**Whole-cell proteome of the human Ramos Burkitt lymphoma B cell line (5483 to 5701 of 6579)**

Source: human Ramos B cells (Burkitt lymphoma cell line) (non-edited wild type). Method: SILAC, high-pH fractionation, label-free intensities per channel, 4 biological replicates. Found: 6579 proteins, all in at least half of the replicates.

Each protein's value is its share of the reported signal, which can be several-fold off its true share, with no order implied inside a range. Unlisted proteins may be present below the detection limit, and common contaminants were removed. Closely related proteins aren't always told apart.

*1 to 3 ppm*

| Gene | Accession | Name |
| --- | --- | --- |
| ABCD1 | P33897 | ATP-binding cassette sub-family D member 1 |
| ABITRAM | Q9NX38 | Protein Abitram |
| ADAT3 | Q96EY9 | Probable inactive tRNA-specific adenosine deaminase-like protein 3 |
| AKAP11 | Q9UKA4 | A-kinase anchor protein 11 |
| AMZ2 | Q86W34 | Archaemetzincin-2 |
| ANKRD16 | Q6P6B7 | Ankyrin repeat domain-containing protein 16 |
| ANKRD36/ANKRD36C/ANKRD36B | A6QL64 | Ankyrin repeat domain-containing protein 36A |
| ANKRD46 | Q86W74 | Ankyrin repeat domain-containing protein 46 |
| ANKRD54 | Q6NXT1 | Ankyrin repeat domain-containing protein 54 |
| APLP2 | Q06481 | Amyloid beta precursor like protein 2 |
| APPBP2 | Q92624 | Amyloid protein-binding protein 2 |
| ARB2A | Q8WUF8 | Cotranscriptional regulator ARB2A |
| ARHGAP19 | Q14CB8 | Rho GTPase-activating protein 19 |
| ARHGAP26 | Q9UNA1 | Rho GTPase-activating protein 26 |
| ARNT | P27540 | Aryl hydrocarbon receptor nuclear translocator |
| ASPH | Q12797 | Aspartyl/asparaginyl beta-hydroxylase |
| ASS1 | P00966 | Argininosuccinate synthase |
| ATG4A | Q8WYN0 | Cysteine protease ATG4A |
| ATG9A | Q7Z3C6 | Autophagy-related protein 9A |
| ATP9B | O43861 | Probable phospholipid-transporting ATPase IIB |
| B3GNT2 | Q9NY97 | N-acetyllactosaminide beta-1,3-N-acetylglucosaminyltransferase 2 |
| BAD | Q92934 | Bcl2-associated agonist of cell death |
| BCR | P11274 | Breakpoint cluster region protein |
| BRD3 | Q15059 | Bromodomain-containing protein 3 |
| BUB1 | O43683 | Mitotic checkpoint serine/threonine-protein kinase BUB1 |
| CAAP1 | Q9H8G2 | Caspase activity and apoptosis inhibitor 1 |
| CAB39L | Q9H9S4 | Calcium-binding protein 39-like |
| CACUL1 | Q86Y37 | CDK2-associated and cullin domain-containing protein 1 |
| CAMKK2 | Q96RR4 | Calcium/calmodulin-dependent protein kinase kinase 2 |
| CAMKMT | Q7Z624 | Calmodulin-lysine N-methyltransferase |
| CASTOR2 | A6NHX0 | Cytosolic arginine sensor for mTORC1 subunit 2 |
| CBFA2T2 | O43439 | Protein CBFA2T2 |
| CCDC117 | Q8IWD4 | Coiled-coil domain-containing protein 117 |
| CCDC174 | Q6PII3 | Coiled-coil domain-containing protein 174 |
| CCDC50 | Q8IVM0 | Coiled-coil domain-containing protein 50 |
| CCP110 | O43303 | Centriolar coiled-coil protein of 110 kDa |
| CD84 | Q9UIB8 | SLAM family member 5 |
| CDAN1 | Q8IWY9 | Codanin-1 |
| CDCA3 | Q99618 | Cell division cycle-associated protein 3 |
| CDKN1B | P46527 | Cyclin-dependent kinase inhibitor 1B |
| CENPI | Q92674 | Centromere protein I |
| CENPP | Q6IPU0 | Centromere protein P |
| CERS5 | Q8N5B7 | Ceramide synthase 5 |
| CISD3 | P0C7P0 | CDGSH iron-sulfur domain-containing protein 3, mitochondrial |
| CKAP2L | Q8IYA6 | Cytoskeleton-associated protein 2-like |
| CLDND1 | D6RAZ7 | Claudin domain-containing protein 1 |
| COMP | P49747 | Cartilage oligomeric matrix protein |
| CTNNA1 | P35221 | Catenin alpha-1 |
| DECR2 | Q9NUI1 | Peroxisomal 2,4-dienoyl-CoA reductase [(3E)-enoyl-CoA-producing] |
| DEGS1 | O15121 | Sphingolipid delta(4)-desaturase DES1 |
| DGKE | P52429 | Diacylglycerol kinase epsilon |
| DPYD | Q12882 | Dihydropyrimidine dehydrogenase [NADP(+)] |
| DVL3 | Q92997 | Segment polarity protein dishevelled homolog DVL-3 |
| ENDOD1 | O94919 | Endonuclease domain-containing 1 protein |
| EP300 | Q09472 | Histone acetyltransferase p300 |
| EPC1 | Q9H2F5 | Enhancer of polycomb homolog 1 |
| EPG5 | Q9HCE0 | Ectopic P granules protein 5 homolog |
| EPM2AIP1 | Q7L775 | EPM2A-interacting protein 1 |
| ERG28 | Q9UKR5 | Ergosterol biosynthetic protein 28 homolog |
| ESPL1 | Q14674 | Separin |
| EXOG | Q9Y2C4 | Nuclease EXOG, mitochondrial |
| FAM117B | Q6P1L5 | Protein FAM117B |
| FAM76B | Q5HYJ3 | Protein FAM76B |
| FAS | P25445 | Tumor necrosis factor receptor superfamily member 6 |
| FBLN1 | P23142 | Fibulin-1 |
| FBXO38 | Q6PIJ6 | F-box only protein 38 |
| FBXO9 | Q9UK97 | F-box only protein 9 |
| FHIP1B | Q8N612 | FHF complex subunit HOOK-interacting protein 1B |
| FKBPL | Q9UIM3 | FK506-binding protein-like |
| FTSJ1 | Q9UET6 | tRNA (cytidine(32)/guanosine(34)-2'-O)-methyltransferase |
| GALNS | P34059 | N-acetylgalactosamine-6-sulfatase |
| GCH1 | P30793 | GTP cyclohydrolase 1 |
| GDAP2 | Q9NXN4 | Ganglioside-induced differentiation-associated protein 2 |
| GK2 | Q14410 | Glycerol kinase 2 |
| GNPTG | Q9UJJ9 | N-acetylglucosamine-1-phosphotransferase subunit gamma |
| GPBP1 | Q86WP2 | Vasculin |
| GRPEL2 | Q8TAA5 | GrpE protein homolog 2, mitochondrial |
| HEXD | Q8WVB3 | Hexosaminidase D |
| HSH2D | Q96JZ2 | Hematopoietic SH2 domain-containing protein |
| ING3 | Q9NXR8 | Inhibitor of growth protein 3 |
| IPO13 | O94829 | Importin-13 |
| IVNS1ABP | Q9Y6Y0 | Influenza virus NS1A-binding protein |
| JADE2 | Q9NQC1 | E3 ubiquitin-protein ligase Jade-2 |
| KAT5 | Q92993 | Histone acetyltransferase KAT5 |
| KCTD5 | Q9NXV2 | BTB/POZ domain-containing protein KCTD5 |
| KDM1B | Q8NB78 | Lysine-specific histone demethylase 2 |
| KDM4A | O75164 | Lysine-specific demethylase 4A |
| KIAA0319L | Q8IZA0 | Dyslexia-associated protein KIAA0319-like protein |
| KLF16 | Q9BXK1 | Krueppel-like factor 16 |
| LAX1 | Q8IWV1 | Lymphocyte transmembrane adapter 1 |
| LENG1 | Q96BZ8 | Leukocyte receptor cluster member 1 |
| LMAN2L | Q9H0V9 | VIP36-like protein |
| LMBRD2 | Q68DH5 | G-protein coupled receptor-associated protein LMBRD2 |
| LPCAT4 | Q643R3 | Lysophospholipid acyltransferase LPCAT4 |
| LUC7L | Q9NQ29 | Putative RNA-binding protein Luc7-like 1 |
| LUZP1 | Q86V48 | Leucine zipper protein 1 |
| MAD2L1BP | Q15013 | MAD2L1-binding protein |
| MAN2B2 | Q9Y2E5 | Epididymis-specific alpha-mannosidase |
| MANEA | Q5SRI9 | Glycoprotein endo-alpha-1,2-mannosidase |
| MAP3K1 | Q13233 | Mitogen-activated protein kinase kinase kinase 1 |
| MBNL2 | Q5VZF2 | Muscleblind-like protein 2 |
| MCM8 | Q9UJA3 | DNA helicase MCM8 |
| MED21 | Q13503 | Mediator of RNA polymerase II transcription subunit 21 |
| MEF2A | Q02078 | Myocyte-specific enhancer factor 2A |
| METTL21A | Q8WXB1 | Protein N-lysine methyltransferase METTL21A |
| METTL8 | Q9H825 | tRNA N(3)-cytidine methyltransferase METTL8, mitochondrial |
| MFNG | O00587 | Beta-1,3-N-acetylglucosaminyltransferase manic fringe |
| MGAT1 | P26572 | Alpha-1,3-mannosyl-glycoprotein 2-beta-N-acetylglucosaminyltransferase |
| MLLT10 | P55197 | Protein AF-10 |
| MND1 | Q9BWT6 | Meiotic nuclear division protein 1 homolog |
| MRM2 | Q9UI43 | rRNA methyltransferase 2, mitochondrial |
| MRPL42 | Q9Y6G3 | Large ribosomal subunit protein mL42 |
| MTFR1 | Q15390 | Mitochondrial fission regulator 1 |
| MTX3 | Q5HYI7 | Metaxin-3 |
| MYBL2 | P10244 | Myb-related protein B |
| MYC | P01106 | Myc proto-oncogene protein |
| NEMP1 | O14524 | Nuclear envelope integral membrane protein 1 |
| NEU1 | Q99519 | Sialidase-1 |
| NISCH | Q9Y2I1 | Nischarin |
| NKAPD1 | Q6ZUT1 | Uncharacterized protein NKAPD1 |
| NMRK1 | Q9NWW6 | Nicotinamide riboside kinase 1 |
| NOL4/NOL4L | O94818 | Nucleolar protein 4 |
| NOMO1 | Q15155 | BOS complex subunit NOMO1 |
| NTAN1 | Q96AB6 | Protein N-terminal asparagine amidohydrolase |
| NUDT7 | P0C024 | Peroxisomal coenzyme A diphosphatase NUDT7 |
| OIP5 | O43482 | Protein Mis18-beta |
| OSBPL7 | Q9BZF2 | Oxysterol-binding protein-related protein 7 |
| OSGEPL1 | Q9H4B0 | tRNA N6-adenosine threonylcarbamoyltransferase, mitochondrial |
| P4HTM | Q9NXG6 | Transmembrane prolyl 4-hydroxylase |
| PANX1 | Q96RD7 | Pannexin-1 |
| PAPOLG | Q9BWT3 | Poly(A) polymerase gamma |
| PARD6B | Q9BYG5 | Partitioning defective 6 homolog beta |
| PCCB | P05166 | Propionyl-CoA carboxylase beta chain, mitochondrial |
| PI4K2B | Q8TCG2 | Phosphatidylinositol 4-kinase type 2-beta |
| PLEKHO2 | Q8TD55 | Pleckstrin homology domain-containing family O member 2 |
| PNPLA2 | Q96AD5 | Patatin-like phospholipase domain-containing protein 2 |
| POF1B | Q8WVV4 | Protein POF1B |
| PPT2 | Q9UMR5 | Lysosomal thioesterase PPT2 |
| PRAG1 | Q86YV5 | Inactive tyrosine-protein kinase PRAG1 |
| PRMT8 | Q9NR22 | Protein arginine N-methyltransferase 8 |
| PROSER1 | Q86XN7 | Proline and serine-rich protein 1 |
| PSMG4 | Q5JS54 | Proteasome assembly chaperone 4 |
| PTAR1 | Q7Z6K3 | Protein prenyltransferase alpha subunit repeat-containing protein 1 |
| PTGR3 | Q8N4Q0 | Prostaglandin reductase 3 |
| PTPN12 | Q05209 | Tyrosine-protein phosphatase non-receptor type 12 |
| PTPN5 | P54829 | Tyrosine-protein phosphatase non-receptor type 5 |
| RAD51B | O15315 | DNA repair protein RAD51 homolog 2 |
| RCAN3 | Q9UKA8 | Calcipressin-3 |
| RCHY1 | Q96PM5 | RING finger and CHY zinc finger domain-containing protein 1 |
| REEP6 | Q96HR9 | Receptor expression-enhancing protein 6 |
| RFX3 | P48380 | Transcription factor RFX3 |
| RFX7 | Q2KHR2 | DNA-binding protein RFX7 |
| RGCC | Q9H4X1 | Regulator of cell cycle RGCC |
| RLIG1 | Q8N999 | RNA ligase 1 |
| RNF168 | Q8IYW5 | E3 ubiquitin-protein ligase RNF168 |
| RNF169 | Q8NCN4 | E3 ubiquitin-protein ligase RNF169 |
| RPAIN | Q86UA6 | RPA-interacting protein |
| RPP14 | O95059 | Ribonuclease P protein subunit p14 |
| RPS6KB2 | Q9UBS0 | Ribosomal protein S6 kinase beta-2 |
| RSPRY1 | Q96DX4 | RING finger and SPRY domain-containing protein 1 |
| SIAE | Q9HAT2 | Sialate O-acetylesterase |
| SLC16A7 | O60669 | Monocarboxylate transporter 2 |
| SLC25A25 | Q6KCM7 | Mitochondrial adenyl nucleotide antiporter SLC25A25 |
| SLC30A1 | Q9Y6M5 | Proton-coupled zinc antiporter SLC30A1 |
| SLC30A6 | Q6NXT4 | Zinc transporter 6 |
| SLC38A2 | Q96QD8 | Sodium-coupled neutral amino acid symporter 2 |
| SLC39A11 | Q8N1S5 | Zinc transporter ZIP11 |
| SLC67A1 | Q96BI1 | Solute carrier family 67 member A1 |
| SLC9A6 | Q92581 | Sodium/hydrogen exchanger 6 |
| SLMAP | Q14BN4 | Sarcolemmal membrane-associated protein |
| SMCR8 | Q8TEV9 | Guanine nucleotide exchange protein SMCR8 |
| SNX8 | Q9Y5X2 | Sorting nexin-8 |
| SPAG1 | Q07617 | Sperm-associated antigen 1 |
| SPECC1 | Q5M775 | Cytospin-B |
| SPTBN2 | O15020 | Spectrin beta chain, non-erythrocytic 2 |
| SUPT20H | Q8NEM7 | Transcription factor SPT20 homolog |
| SZT2 | Q5T011 | KICSTOR complex protein SZT2 |
| TAF1C | Q15572 | TATA box-binding protein-associated factor RNA polymerase I subunit C |
| TBC1D9B | Q66K14 | TBC1 domain family member 9B |
| TBL1X | O60907 | F-box-like/WD repeat-containing protein TBL1X |
| TBP | P20226 | TATA-box-binding protein |
| TEDC1 | Q86SX3 | Tubulin epsilon and delta complex protein 1 |
| TGFBI | Q15582 | Transforming growth factor-beta-induced protein ig-h3 |
| TIMM17A | Q99595 | Mitochondrial import inner membrane translocase subunit Tim17-A |
| TINF2 | Q9BSI4 | TERF1-interacting nuclear factor 2 |
| TLR9 | Q9NR96 | Toll-like receptor 9 |
| TMEM245 | Q9H330 | Transmembrane protein 245 |
| TMEM87A | Q8NBN3 | Transmembrane protein 87A |
| TMEM87B | Q96K49 | Transmembrane protein 87B |
| TP53BP2 | Q13625 | Apoptosis-stimulating of p53 protein 2 |
| TP53I11 | E9PIK4 | Tumor protein p53-inducible protein 11 |
| TP53I3 | Q53FA7 | Quinone oxidoreductase PIG3 |
| TPK1 | Q9H3S4 | Thiamine pyrophosphokinase 1 |
| TRAPPC10 | P48553 | Trafficking protein particle complex subunit 10 |
| TRIP10 | Q15642 | Cdc42-interacting protein 4 |
| TSC22D3 | Q99576 | TSC22 domain family protein 3 |
| TSPAN33 | Q86UF1 | Tetraspanin-33 |
| TSR2 | Q969E8 | Pre-rRNA-processing protein TSR2 homolog |
| TTC33 | Q6PID6 | Tetratricopeptide repeat protein 33 |
| TXNDC16 | Q9P2K2 | Thioredoxin domain-containing protein 16 |
| UBXN2B | Q14CS0 | UBX domain-containing protein 2B |
| UNC119 | Q13432 | Protein unc-119 homolog A |
| USP38 | Q8NB14 | Ubiquitin carboxyl-terminal hydrolase 38 |
| UXT | Q9UBK9 | Protein UXT |
| WDR59 | Q6PJI9 | GATOR2 complex protein WDR59 |
| WDSUB1 | Q8N9V3 | WD repeat, SAM and U-box domain-containing protein 1 |
| ZBTB11 | O95625 | Zinc finger and BTB domain-containing protein 11 |
| ZBTB14 | O43829 | Zinc finger and BTB domain-containing protein 14 |
| ZCCHC10 | Q8TBK6 | Zinc finger CCHC domain-containing protein 10 |
| ZDHHC17 | Q8IUH5 | Palmitoyltransferase ZDHHC17 |
| ZFAND6 | Q6FIF0 | AN1-type zinc finger protein 6 |
| ZKSCAN1 | P17029 | Zinc finger protein with KRAB and SCAN domains 1 |
| ZNF121 | P58317 | Zinc finger protein 121 |
| ZNF217 | O75362 | Zinc finger protein 217 |
| ZNF292 | O60281 | Zinc finger protein 292 |
| ZNF316 | A6NFI3 | Zinc finger protein 316 |
| ZNF655 | Q8N720 | Zinc finger protein 655 |
| ZNF865 | P0CJ78 | Zinc finger protein 865 |
| ZNHIT2 | Q9UHR6 | Zinc finger HIT domain-containing protein 2 |